# Catechol 1,2-dioxygenase (catA) in Pseudomonas putida

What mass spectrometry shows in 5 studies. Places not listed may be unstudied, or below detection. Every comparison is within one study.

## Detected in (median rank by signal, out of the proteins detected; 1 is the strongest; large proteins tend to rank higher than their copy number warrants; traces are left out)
- cultured cells | rank 760 of 2000 (5 studies, 530 to 1300)

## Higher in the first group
- 48 h vs 8 h in deepwell plates [Pseudomonas putida KT2440 engineered strain 2595]: 2.6-fold (n=3)

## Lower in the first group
- L-malate added to D-alanine vs D-alanine alone [engineered Pseudomonas putida KT2440 strain grown in M9 minimal medium]: quantified only in alanine (n=3)
- evolved strain LSM1 vs parental strain JE3692, both in glucose minimal medium [cells of engineered Pseudomonas putida KT2440 strains]: 23-fold (n=4)
- 1 g/L isoprenol vs glucose [Pseudomonas putida KT2440 wild-type cells carrying plasmid pTE518]: 3.4-fold (n=2)
- 2 g/L isoprenol vs glucose [Pseudomonas putida KT2440 wild-type cells carrying plasmid pTE518]: 6.3-fold (n=2)
- 1 g/L isoprenol vs no isoprenol [Pseudomonas putida KT2440 carrying an empty vector]: 3.9-fold (n=4)